## Glideosome-associated protein 45 (GAP45), Plasmodium falciparum

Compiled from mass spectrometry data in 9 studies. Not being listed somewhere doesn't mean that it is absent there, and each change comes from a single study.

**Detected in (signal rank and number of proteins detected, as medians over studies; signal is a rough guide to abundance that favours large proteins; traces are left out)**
- stage V gametocytes: rank 200 of 2300 (1 study)
- ookinetes: rank 160 of 1400 (1 study)
- gametocytes: rank 420 of 3300 (2 studies, 160 to 680)
- cultured cells: rank 580 of 3800 (2 studies, 440 to 730)
- asexual blood stage (Plasmodium falciparum with Homo sapiens): rank 2300 of 5900 (1 study)

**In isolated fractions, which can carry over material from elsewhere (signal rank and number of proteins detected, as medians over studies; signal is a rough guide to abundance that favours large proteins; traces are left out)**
- gametocytes, 25-35% sucrose fraction: rank 11 of 1600 (1 study)
- gametocytes, 35-45% sucrose fraction: rank 65 of 1700 (1 study)
- gametocytes, 45-60% sucrose fraction: rank 97 of 1700 (1 study)

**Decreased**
- Plasmodium falciparum gametocytes in cultured human red blood cells; GD1 knockout vs wild type, day 3: 2x (n=5)
- Plasmodium falciparum gametocytes in cultured human red blood cells; GD1 knockout vs wild type, day 5: 2.6x (n=5)

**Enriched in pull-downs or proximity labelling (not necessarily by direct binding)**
- streptavidin pull-downs from Plasmodium falciparum PfPhIL1-BirA-GFP blood-stage parasites vs streptavidin pull-downs from Plasmodium falciparum 3D7 blood-stage parasites; PhIL1-BirA-GFP with biotin vs wild-type 3D7 with biotin: 2.2x (n=2)
- streptavidin pull-downs from Plasmodium falciparum PfPhIL1-BirA-GFP blood-stage parasites, biotinylated peptide eluate vs streptavidin pull-downs from Plasmodium falciparum 3D7 blood-stage parasites, biotinylated peptide eluate; PhIL1-BirA-GFP with biotin vs wild-type 3D7 with biotin: 2.7x (n=2)
- anti-FLAG pull-downs from stage V gametocytes of Plasmodium falciparum NF54/iGP2; Pfs230-FLAG pull-down vs wild-type (untagged) pull-down: 2.2x (n=3)